# Equus caballus CTTN, Cortactin

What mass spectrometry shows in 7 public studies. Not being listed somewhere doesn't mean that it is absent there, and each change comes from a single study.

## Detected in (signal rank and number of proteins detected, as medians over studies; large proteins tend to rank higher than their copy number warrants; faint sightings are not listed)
uterine fluid — #160 of 360 (1 study)
superficial digital flexor tendon — #650 of 4600 (1 study)
deep digital flexor tendon — #630 of 3900 (1 study)
common digital extensor tendon — #630 of 3800 (1 study)
endometrium — #490 of 2000 (1 study)
right ventricle — #1200 of 4600 (1 study)
right atrium — #1200 of 3900 (2 studies, 1100 to 1300)
left ventricle — #1200 of 3600 (2 studies, 1100 to 1300)
left atrium — #1200 of 3100 (3 studies, 1100 to 1500)
articular cartilage — #1200 of 3000 (1 study)